Title: Inositol-1-monophosphatase (ZMO0329) in Zymomonas mobilis

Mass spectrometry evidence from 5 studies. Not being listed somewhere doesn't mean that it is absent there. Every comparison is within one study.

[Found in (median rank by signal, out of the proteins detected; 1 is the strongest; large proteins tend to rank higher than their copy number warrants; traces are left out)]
cultured cells: no. 190 of 1500 (5 studies, 190 to 250)

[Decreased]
cellobiose-adapted growth vs glucose growth, in cell pellets of Zymomonas mobilis ZM4 expressing Caulobacter crescentus glycosyl hydrolase GH3: 1.6-fold (n=3)
cellobiose-adapted growth vs glucose growth, in extracellular fraction (culture supernatant) of Zymomonas mobilis ZM4 expressing Caulobacter crescentus glycosyl hydrolase GH3: 1.5-fold (n=3)
sucrose-adapted growth vs glucose growth, in extracellular fraction (culture supernatant) of Zymomonas mobilis ZM4 expressing Caulobacter crescentus glycosyl hydrolase GH3: 1.8-fold (n=3)